Title: MIEN1 – Migration and invasion enhancer 1 in Sus scrofa

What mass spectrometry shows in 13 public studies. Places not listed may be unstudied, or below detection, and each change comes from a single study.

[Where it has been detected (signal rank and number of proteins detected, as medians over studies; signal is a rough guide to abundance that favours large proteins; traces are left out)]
• pancreatic ductal organoids | no. 760 of 8300 (1 study)
• fermented sausage (Sus scrofa with Lactococcus lactis) | no. 750 of 1900 (1 study)
• cerebral cortex | no. 1300 of 4600 (1 study)
• longissimus dorsi muscle | no. 1600 of 5100 (1 study)
• lung | no. 1200 of 2800 (2 studies, 580 to 1800)
• liver | no. 1800 of 5600 (1 study)
• caudate nucleus | no. 1900 of 5100 (1 study)
• pancreas | no. 2200 of 6900 (1 study)
• heart left ventricle | no. 1800 of 3500 (1 study)
• peripheral blood mononuclear cells | no. 1900 of 2800 (1 study)
• left ventricle | no. 2600 of 5000 (1 study)
• left atrium | no. 2700 of 5200 (1 study)
• right atrium | no. 2700 of 5200 (1 study)
• right ventricle | no. 2700 of 5000 (1 study)
• endometrium | no. 3000 of 5100 (1 study)

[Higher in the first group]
• 240 days vs 60 days of age, in backfat of Ningxiang barrow pigs: 1.5-fold (n=3)

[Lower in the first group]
• 6 months vs 0 months old, large-body Lijiang pigs, in longissimus dorsi muscle of large-body Lijiang pigs: quantified only in large 0 mo (n=3)
• 6 months vs 0 months old, small-body Lijiang pigs, in longissimus dorsi muscle of small-body Lijiang pigs: quantified only in small 0 mo (n=3)